## gdhA3 glutamate dehydrogenase (NAD, Haloferax volcanii

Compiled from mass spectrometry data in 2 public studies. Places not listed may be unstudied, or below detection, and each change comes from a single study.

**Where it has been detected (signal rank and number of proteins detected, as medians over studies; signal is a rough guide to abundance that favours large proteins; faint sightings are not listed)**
* cultured cells; rank 180 of 2200 (1 study)

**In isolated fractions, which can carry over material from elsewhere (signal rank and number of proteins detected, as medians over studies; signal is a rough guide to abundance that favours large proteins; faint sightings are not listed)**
* cultured cells, soluble fraction; rank 370 of 2200 (1 study)
* cultured cells, membranes; rank 540 of 2200 (1 study)